**Glycerophospholipid composition of human liver with normal histology**

Liver tissue from surgical patients whose biopsies showed normal histology was analysed by targeted mass spectrometry of glycerophospholipids. The panel includes phosphatidylcholine (PC), phosphatidylethanolamine (PE), phosphatidylserine (PS) and phosphatidylinositol (PI), along with their lyso forms, bis(monoacylglycero)phosphate (BMP) and phosphatidic acid.

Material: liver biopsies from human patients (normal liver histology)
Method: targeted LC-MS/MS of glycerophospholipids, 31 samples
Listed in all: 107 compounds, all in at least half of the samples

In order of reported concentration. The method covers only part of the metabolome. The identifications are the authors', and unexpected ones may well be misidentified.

1. PC 36:2
2. PC 38:4
3. PC 36:4
4. PC 34:2
5. PC 36:3
6. PE 38:4
7. PC 34:1
8. PS 38:4
9. PE 38:6
10. PC 36:1
11. PI 38:4
12. PC 38:5
13. PC 38:3
14. PC 38:6
15. PS 40:6
16. PE 38:5
17. PE 40:6
18. PE 36:4
19. PC 32:1
20. PC 40:6
21. PC 34:3
22. PE 36:2
23. PE 34:2
24. PE 36:3
25. PS 38:3
26. PI 38:3
27. PC 40:5
28. PE P-38:4
29. PS 36:1
30. PS 40:5; detected in 29 of 31
31. PE 40:5
32. PC 32:0
33. PC O-36:1
34. PI 36:2
35. PC 32:2
36. PS 36:2
37. BMP 36:3
38. PC O-36:2
39. PE 34:1
40. PE P-38:5; detected in 27 of 31
41. PE 40:7
42. BMP 36:2
43. PS 38:6
44. PS 38:5
45. PC O-38:5
46. PE P-40:5
47. PE P-40:6
48. PE 36:1
49. PS 40:4
50. PE P-40:4
51. PG 34:1
52. LPC 16:0
53. PE 40:4
54. PI 34:2
55. BMP 36:4
56. PI 38:5
57. PE P-36:4
58. LPG 18:1; detected in 30 of 31
59. PA 34:2
60. LPE 18:0
61. PI 34:1
62. PS 36:4
63. PI 36:4
64. PS 34:1
65. PA 34:1
66. LPG 18:2; detected in 30 of 31
67. PS 34:2
68. PA 38:4; detected in 30 of 31
69. PI 36:1
70. LPC 18:0; detected in 30 of 31
71. PI 40:5
72. PI 40:6
73. PE 34:3; detected in 30 of 31
74. PI 36:3
75. LPE 16:0
76. PA 36:2; detected in 30 of 31
77. PA 36:4
78. PC 30:0
79. PA 36:3
80. PE 32:1
81. PS 36:3
82. LPC 18:2; detected in 30 of 31
83. BMP 38:5
84. BMP 40:7
85. PA 32:0
86. LPC 18:1; detected in 30 of 31
87. PI 40:4
88. LPI 18:0
89. PA 40:6; detected in 29 of 31
90. PA 36:1; detected in 30 of 31
91. LPE 20:4
92. LPI 20:4
93. PA 32:1
94. PA 32:2; detected in 30 of 31
95. PI 32:1
96. BMP 40:8
97. LPC 20:4; detected in 29 of 31
98. LPE 18:1
99. PA 38:3; detected in 30 of 31
100. PA 40:5; detected in 30 of 31
101. LPE 22:6
102. PG 34:2; detected in 18 of 31
103. LPE 18:2; detected in 25 of 31
104. PI 32:0
105. PA 40:4; detected in 24 of 31
106. LPE 22:4
107. LPE 22:5; detected in 30 of 31

Phosphatidylcholines such as PC 36:2, PC 38:4 and PC 36:4 lead the list, as expected for liver, where PC is the main membrane lipid. Arachidonate-rich species such as PE 38:4, PS 38:4 and PI 38:4 are also prominent.